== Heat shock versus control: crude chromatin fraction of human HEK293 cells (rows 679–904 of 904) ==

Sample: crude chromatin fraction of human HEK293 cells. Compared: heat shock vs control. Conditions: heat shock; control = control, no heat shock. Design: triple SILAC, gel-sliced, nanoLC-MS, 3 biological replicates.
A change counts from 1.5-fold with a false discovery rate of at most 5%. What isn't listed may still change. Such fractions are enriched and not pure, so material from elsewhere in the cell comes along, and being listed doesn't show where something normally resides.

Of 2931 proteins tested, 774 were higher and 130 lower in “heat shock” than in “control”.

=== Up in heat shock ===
* CHD7 – Chromodomain-helicase-DNA-binding protein 7: 2×, 3/3 agree
* INTS2 – Integrator complex subunit 2: 2×, 2/2 agree
* TAF6 – Transcription initiation factor TFIID subunit 6: 2×, 2/2 agree
* POLR3F – DNA-directed RNA polymerase III subunit RPC6: 2×, 2/2 agree
* HSPA1A – Heat shock 70 kDa protein 1A/1B: 2×, 3/3 agree
* KIN – DNA/RNA-binding protein KIN17: 2×, 3/3 agree
* BYSL – Bystin: 2×, 3/3 agree
* IRF2BPL – Probable E3 ubiquitin-protein ligase IRF2BPL: 2×, 3/3 agree
* CMSS1 – Protein CMSS1: 2×, 3/3 agree
* NR2F2/NR2F1 – COUP transcription factor 2: 2×, 3/3 agree
* TSPYL1 – Testis-specific Y-encoded-like protein 1: 2×, 3/3 agree
* PCGF1 – Polycomb group RING finger protein 1: 2×, 3/3 agree
* ANAPC7 – Anaphase-promoting complex subunit 7: 2×, 3/3 agree
* METTL13 – eEF1A lysine and N-terminal methyltransferase: 2×, 2/2 agree
* EP300 – Histone acetyltransferase p300: 2×, 3/3 agree
* RBM26 – RNA-binding protein 26: 2×, 3/3 agree
* NOB1 – RNA-binding protein NOB1: 2×, 3/3 agree
* PFKP – ATP-dependent 6-phosphofructokinase, platelet type: 2×, 3/3 agree
* DDX47 – Probable ATP-dependent RNA helicase DDX47: 2×, 3/3 agree
* KDM3A – Lysine-specific demethylase 3A: 2×, 2/2 agree
* PDCD4 – Programmed cell death protein 4: 2×, 2/2 agree
* RDH11 – Retinol dehydrogenase 11: 2×, 3/3 agree
* SNX27 – Sorting nexin-27: 1.9×, 2/2 agree
* NOL8 – Nucleolar protein 8: 1.9×, 3/3 agree
* LSM10 – U7 snRNA-associated Sm-like protein LSm10: 1.9×, 3/3 agree
* SUMO1 – Small ubiquitin-related modifier 1: 1.9×, 3/3 agree
* SART3 – Spliceosome associated factor 3, U4/U6 recycling protein: 1.9×, 3/3 agree
* PRPF3 – U4/U6 small nuclear ribonucleoprotein Prp3: 1.9×, 3/3 agree
* SUPT5H – Transcription elongation factor SPT5: 1.9×, 3/3 agree
* SLU7 – Pre-mRNA-splicing factor SLU7: 1.9×, 3/3 agree
* GRWD1 – Glutamate-rich WD repeat-containing protein 1: 1.9×, 3/3 agree
* DROSHA – Ribonuclease 3: 1.9×, 3/3 agree
* PIAS1 – E3 SUMO-protein ligase PIAS1: 1.9×, 3/3 agree
* ARGLU1 – Arginine and glutamate-rich protein 1: 1.9×, 3/3 agree
* ELOB – Elongin-B: 1.9×, 3/3 agree
* TRIM25 – E3 ubiquitin/ISG15 ligase TRIM25: 1.9×, 3/3 agree
* RFC5 – Replication factor C subunit 5: 1.9×, 3/3 agree
* MED12 – Mediator of RNA polymerase II transcription subunit 12: 1.9×, 3/3 agree
* DHX37 – Probable ATP-dependent RNA helicase DHX37: 1.9×, 3/3 agree
* LDHB – L-lactate dehydrogenase B chain: 1.9×, 3/3 agree
* QKI – KH domain-containing RNA-binding protein QKI: 1.9×, 3/3 agree
* U2AF1 – Splicing factor U2AF 35 kDa subunit: 1.9×, 3/3 agree
* TCERG1 – Transcription elongation regulator 1: 1.9×, 3/3 agree
* CFL1 – Cofilin-1: 1.9×, 3/3 agree
* ERI1 – 3'-5' exoribonuclease 1: 1.9×, 2/2 agree
* DDX49 – Probable ATP-dependent RNA helicase DDX49: 1.9×, 3/3 agree
* VBP1 – Prefoldin subunit 3: 1.9×, 2/2 agree
* CDK11B – Cyclin-dependent kinase 11B: 1.9×, 3/3 agree
* KDM1A – Lysine-specific histone demethylase 1A: 1.9×, 3/3 agree
* DHX40 – Probable ATP-dependent RNA helicase DHX40: 1.9×, 3/3 agree
* GMPS – GMP synthase [glutamine-hydrolyzing]: 1.9×, 3/3 agree
* KDM2B – Lysine-specific demethylase 2B: 1.9×, 2/2 agree
* POLD3 – DNA polymerase delta subunit 3: 1.9×, 2/2 agree
* MDC1 – Mediator of DNA damage checkpoint protein 1: 1.9×, 3/3 agree
* ACLY – ATP-citrate synthase: 1.9×, 3/3 agree
* ZNF850 – Zinc finger protein 850: 1.9×, 3/3 agree
* SINHCAF – SIN3-HDAC complex-associated factor: 1.9×, 3/3 agree
* XPO5 – Exportin-5: 1.9×, 3/3 agree
* TRIM28 – Transcription intermediary factor 1-beta: 1.9×, 3/3 agree
* PPIL4 – Peptidyl-prolyl cis-trans isomerase-like 4: 1.9×, 3/3 agree
* GATAD2B – Transcriptional repressor p66-beta: 1.9×, 3/3 agree
* NSD3 – Histone-lysine N-methyltransferase NSD3: 1.8×, 2/2 agree
* DPY30 – Protein dpy-30 homolog: 1.8×, 2/2 agree
* KDM5A – Lysine-specific demethylase 5A: 1.8×, 3/3 agree
* RFC2 – Replication factor C subunit 2: 1.8×, 3/3 agree
* KIF23 – Kinesin-like protein KIF23: 1.8×, 3/3 agree
* DDX31 – ATP-dependent DNA helicase DDX31: 1.8×, 3/3 agree
* RCOR1/RCOR3 – REST corepressor 1: 1.8×, 3/3 agree
* DDX51 – ATP-dependent RNA helicase DDX51: 1.8×, 3/3 agree
* CBX2 – Chromobox protein homolog 2: 1.8×, 3/3 agree
* EIF4G2 – Eukaryotic translation initiation factor 4 gamma 2: 1.8×, 3/3 agree
* BPTF – Nucleosome-remodeling factor subunit BPTF: 1.8×, 3/3 agree
* HSPA14 – Heat shock 70 kDa protein 14: 1.8×, 3/3 agree
* MORC3 – MORC family CW-type zinc finger protein 3: 1.8×, 3/3 agree
* MED14 – Mediator of RNA polymerase II transcription subunit 14: 1.8×, 3/3 agree
* TCAF1 – TRPM8 channel-associated factor 1: 1.8×, 3/3 agree
* NCAPG2 – Condensin-2 complex subunit G2: 1.8×, 3/3 agree
* EDC3 – Enhancer of mRNA-decapping protein 3: 1.8×, 3/3 agree
* KNL1 – Outer kinetochore KNL1 complex subunit KNL1: 1.8×, 2/2 agree
* CWC27 – Spliceosome-associated protein CWC27 homolog: 1.8×, 3/3 agree
* MSH3 – DNA mismatch repair protein Msh3: 1.8×, 2/2 agree
* SENP3 – Sentrin-specific protease 3: 1.8×, 3/3 agree
* SCAF8 – SR-related and CTD-associated factor 8: 1.8×, 3/3 agree
* RBM6 – RNA-binding protein 6: 1.8×, 2/2 agree
* EIF5A/EIF5AL1/EIF5A2 – Eukaryotic translation initiation factor 5A-1: 1.8×, 3/3 agree
* GTF2F2 – General transcription factor IIF subunit 2: 1.8×, 2/2 agree
* GPKOW – G-patch domain and KOW motifs-containing protein: 1.8×, 2/2 agree
* BAG2 – BAG family molecular chaperone regulator 2: 1.8×, 3/3 agree
* TONSL – Tonsoku-like protein: 1.8×, 3/3 agree
* HNRNPH2 – Heterogeneous nuclear ribonucleoprotein H2: 1.8×, 3/3 agree
* RIOX1 – Ribosomal oxygenase 1: 1.8×, 3/3 agree
* PHF10 – PHD finger protein 10: 1.8×, 2/2 agree
* RRP12 – RRP12-like protein: 1.8×, 3/3 agree
* EIF4G3 – Eukaryotic translation initiation factor 4 gamma 3: 1.8×, 3/3 agree
* SPART – Spartin: 1.8×, 3/3 agree
* HDAC1 – Histone deacetylase 1: 1.8×, 3/3 agree
* ST13P4/ST13/ST13P5 – Putative protein FAM10A4: 1.8×, 2/2 agree
* XPC – DNA repair protein complementing XP-C cells: 1.8×, 2/2 agree
* ZBTB33 – Transcriptional regulator Kaiso: 1.8×, 3/3 agree
* EIF3I – Eukaryotic translation initiation factor 3 subunit I: 1.7×, 3/3 agree
* GAK – Cyclin-G-associated kinase: 1.7×, 3/3 agree
* DCAF8/PEX19 – DDB1- and CUL4-associated factor 8: 1.7×, 2/2 agree
* MED1 – Mediator of RNA polymerase II transcription subunit 1: 1.7×, 3/3 agree
* ZNF318 – Zinc finger protein 318: 1.7×, 3/3 agree
* MAU2 – MAU2 chromatid cohesion factor homolog: 1.7×, 3/3 agree
* ASH1L – Histone-lysine N-methyltransferase ASH1L: 1.7×, 2/2 agree
* OGT – UDP-N-acetylglucosamine--peptide N-acetylglucosaminyltransferase 110 kDa subunit: 1.7×, 3/3 agree
* PKN2 – Serine/threonine-protein kinase N2: 1.7×, 3/3 agree
* AP2S1 – AP-2 complex subunit sigma: 1.7×, 3/3 agree
* ESF1 – ESF1 homolog: 1.7×, 3/3 agree
* URB1 – Nucleolar pre-ribosomal-associated protein 1: 1.7×, 3/3 agree
* RBM7 – RNA-binding protein 7: 1.7×, 3/3 agree
* PDCD11 – Protein RRP5 homolog: 1.7×, 3/3 agree
* ITCH/WWP1 – E3 ubiquitin-protein ligase Itchy homolog: 1.7×, 2/2 agree
* AP1S2 – AP-1 complex subunit sigma-2: 1.7×, 2/2 agree
* DYRK1A – Dual specificity tyrosine-phosphorylation-regulated kinase 1A: 1.7×, 3/3 agree
* CDCA7L – Cell division cycle-associated 7-like protein: 1.7×, 3/3 agree
* TARS1 – Threonine--tRNA ligase 1, cytoplasmic: 1.7×, 3/3 agree
* RNF2 – E3 ubiquitin-protein ligase RING2: 1.7×, 3/3 agree
* DMAP1 – DNA methyltransferase 1-associated protein 1: 1.7×, 3/3 agree
* RIOK2 – Serine/threonine-protein kinase RIO2: 1.7×, 2/2 agree
* DCP1A – mRNA-decapping enzyme 1A: 1.7×, 3/3 agree
* DCAF7 – DDB1- and CUL4-associated factor 7: 1.7×, 3/3 agree
* EPPK1 – Epiplakin: 1.7×, 3/3 agree
* KAT7 – Histone acetyltransferase KAT7: 1.7×, 3/3 agree
* RCC1 – Regulator of chromosome condensation: 1.7×, 3/3 agree
* ZMYM4 – Zinc finger MYM-type protein 4: 1.7×, 3/3 agree
* NOL9 – Polynucleotide 5'-hydroxyl-kinase NOL9: 1.7×, 3/3 agree
* RBBP7 – Histone-binding protein RBBP7: 1.7×, 3/3 agree
* RACGAP1 – Rac GTPase-activating protein 1: 1.7×, 3/3 agree
* RBM5 – RNA-binding protein 5: 1.7×, 2/2 agree
* NOP9 – Nucleolar protein 9: 1.7×, 3/3 agree
* SMARCE1 – SWI/SNF-related matrix-associated actin-dependent regulator of chromatin subfamily E member 1: 1.7×, 3/3 agree
* RFC1 – Replication factor C subunit 1: 1.7×, 3/3 agree
* WDR18 – WD repeat-containing protein 18: 1.7×, 3/3 agree
* USP7 – Ubiquitin carboxyl-terminal hydrolase 7: 1.7×, 3/3 agree
* NKRF – NF-kappa-B-repressing factor: 1.7×, 3/3 agree
* EIF3D – Eukaryotic translation initiation factor 3 subunit D: 1.7×, 3/3 agree
* SYMPK – Symplekin: 1.7×, 3/3 agree
* NKAP/NKAPL – NF-kappa-B-activating protein: 1.7×, 3/3 agree
* GATAD2A – Transcriptional repressor p66-alpha: 1.7×, 3/3 agree
* CENPE – Centromere-associated protein E: 1.7×, 2/2 agree
* SQSTM1 – Sequestosome-1: 1.7×, 3/3 agree
* RBBP6 – E3 ubiquitin-protein ligase RBBP6: 1.7×, 3/3 agree
* PSME3 – Proteasome activator complex subunit 3: 1.6×, 2/2 agree
* WDR5 – WD repeat-containing protein 5: 1.6×, 3/3 agree
* CSTF2T – Cleavage stimulation factor subunit 2 tau variant: 1.6×, 2/2 agree
* DDX24 – ATP-dependent RNA helicase DDX24: 1.6×, 3/3 agree
* ZNF281 – Zinc finger protein 281: 1.6×, 3/3 agree
* PHC2 – Polyhomeotic-like protein 2: 1.6×, 3/3 agree
* XRN2 – 5'-3' exoribonuclease 2: 1.6×, 3/3 agree
* SKIC8 – Superkiller complex protein 8: 1.6×, 3/3 agree
* DDX46 – Probable ATP-dependent RNA helicase DDX46: 1.6×, 3/3 agree
* PRPF38B – Pre-mRNA-splicing factor 38B: 1.6×, 3/3 agree
* MAD2L2 – Mitotic spindle assembly checkpoint protein MAD2B: 1.6×, 3/3 agree
* SBDS – Ribosome maturation protein SBDS: 1.6×, 3/3 agree
* HASPIN – Serine/threonine-protein kinase haspin: 1.6×, 3/3 agree
* AHCY – Adenosylhomocysteinase: 1.6×, 3/3 agree
* RPA3 – Replication protein A 14 kDa subunit: 1.6×, 3/3 agree
* ZNF644 – Zinc finger protein 644: 1.6×, 3/3 agree
* MED23 – Mediator of RNA polymerase II transcription subunit 23: 1.6×, 3/3 agree
* POLR1E – DNA-directed RNA polymerase I subunit RPA49: 1.6×, 2/2 agree
* NIPBL – Nipped-B-like protein: 1.6×, 3/3 agree
* SREK1 – Splicing regulatory glutamine/lysine-rich protein 1: 1.6×, 3/3 agree
* PEF1 – Peflin: 1.6×, 2/2 agree
* EIF2AK2 – Interferon-induced, double-stranded RNA-activated protein kinase: 1.6×, 3/3 agree
* URB2 – Unhealthy ribosome biogenesis protein 2 homolog: 1.6×, 3/3 agree
* LAS1L – Ribosomal biogenesis protein LAS1L: 1.6×, 3/3 agree
* RBBP5 – Retinoblastoma-binding protein 5: 1.6×, 3/3 agree
* GOLPH3 – Golgi phosphoprotein 3: 1.6×, 3/3 agree
* DNAJA1 – DnaJ homolog subfamily A member 1: 1.6×, 3/3 agree
* ZBTB11 – Zinc finger and BTB domain-containing protein 11: 1.6×, 2/2 agree
* PRPF40A – Pre-mRNA-processing factor 40 homolog A: 1.6×, 3/3 agree
* RBM28 – RNA-binding protein 28: 1.6×, 3/3 agree
* QNG1 – Queuosine 5'-phosphate N-glycosylase/hydrolase: 1.6×, 2/2 agree
* ASH2L – Set1/Ash2 histone methyltransferase complex subunit ASH2: 1.6×, 2/2 agree
* CHRAC1 – Chromatin accessibility complex protein 1: 1.6×, 3/3 agree
* CDK12 – Cyclin-dependent kinase 12: 1.6×, 3/3 agree
* CPSF7 – Cleavage and polyadenylation specificity factor subunit 7: 1.6×, 3/3 agree
* CENPQ – Centromere protein Q: 1.6×, 3/3 agree
* TFDP1 – Transcription factor Dp-1: 1.6×, 2/2 agree
* ZNF106 – Zinc finger protein 106: 1.6×, 3/3 agree
* HMG20A – High mobility group protein 20A: 1.6×, 3/3 agree
* FXR1 – RNA-binding protein FXR1: 1.6×, 3/3 agree
* RPA2 – Replication protein A 32 kDa subunit: 1.6×, 3/3 agree
* WDR77 – Methylosome protein WDR77: 1.6×, 3/3 agree
* AP3M1 – AP-3 complex subunit mu-1: 1.6×, 3/3 agree
* RRP1 – Ribosomal RNA processing protein 1 homolog A: 1.6×, 3/3 agree
* KIF20A – Kinesin-like protein KIF20A: 1.6×, 3/3 agree
* RBM19 – Probable RNA-binding protein 19: 1.6×, 3/3 agree
* HLTF – Helicase-like transcription factor: 1.6×, 3/3 agree
* TP53BP1 – TP53-binding protein 1: 1.6×, 2/2 agree
* NOP14 – Nucleolar protein 14: 1.6×, 3/3 agree
* AP3S1 – AP-3 complex subunit sigma-1: 1.6×, 2/2 agree
* MCM4 – DNA replication licensing factor MCM4: 1.6×, 3/3 agree
* SART1 – U4/U6.U5 tri-snRNP-associated protein 1: 1.6×, 3/3 agree
* CPD – Carboxypeptidase D: 1.6×, 3/3 agree
* MORF4L1 – Mortality factor 4-like protein 1: 1.6×, 3/3 agree
* KRR1 – KRR1 small subunit processome component homolog: 1.6×, 3/3 agree
* APEX1 – DNA repair nuclease/redox regulator APEX1: 1.6×, 3/3 agree
* TOE1 – Target of EGR1 protein 1: 1.5×, 3/3 agree
* CHD4 – Chromodomain-helicase-DNA-binding protein 4: 1.5×, 3/3 agree
* NOC4L – Nucleolar complex protein 4 homolog: 1.5×, 3/3 agree
* MTA2 – Metastasis-associated protein MTA2: 1.5×, 3/3 agree
* THOC6 – THO complex subunit 6: 1.5×, 3/3 agree
* NFYC – Nuclear transcription factor Y subunit gamma: 1.5×, 2/2 agree
* USP24 – Ubiquitin carboxyl-terminal hydrolase 24: 1.5×, 3/3 agree
* AP1S1 – AP-1 complex subunit sigma-1A: 1.5×, 2/2 agree
* CCT2 – T-complex protein 1 subunit beta: 1.5×, 3/3 agree
* DIMT1 – Dimethyladenosine transferase: 1.5×, 3/3 agree
* HDAC2 – Histone deacetylase 2: 1.5×, 3/3 agree
* RFC4 – Replication factor C subunit 4: 1.5×, 3/3 agree
* SMARCA4 – SWI/SNF-related matrix-associated actin-dependent regulator of chromatin subfamily A member 4: 1.5×, 3/3 agree
* PPP1R8 – Nuclear inhibitor of protein phosphatase 1: 1.5×, 2/2 agree
* IMPDH2 – Inosine-5'-monophosphate dehydrogenase 2: 1.5×, 3/3 agree
* RBM39 – RNA-binding protein 39: 1.5×, 3/3 agree
* PSPC1 – Paraspeckle component 1: 1.5×, 3/3 agree
* PPIL2 – RING-type E3 ubiquitin-protein ligase PPIL2: 1.5×, 3/3 agree
* EIF4A1 – Eukaryotic initiation factor 4A-I: 1.5×, 3/3 agree
* POLR3B – DNA-directed RNA polymerase III subunit RPC2: 1.5×, 3/3 agree
* PPWD1 – Peptidylprolyl isomerase domain and WD repeat-containing protein 1: 1.5×, 3/3 agree
* EIF2D – Eukaryotic translation initiation factor 2D: 1.5×, 2/2 agree
* BEND3 – BEN domain-containing protein 3: 1.5×, 3/3 agree
* MED17 – Mediator of RNA polymerase II transcription subunit 17: 1.5×, 3/3 agree
* SRSF11 – Serine/arginine-rich splicing factor 11: 1.5×, 3/3 agree
* CKAP2 – Cytoskeleton-associated protein 2: 1.5×, 2/2 agree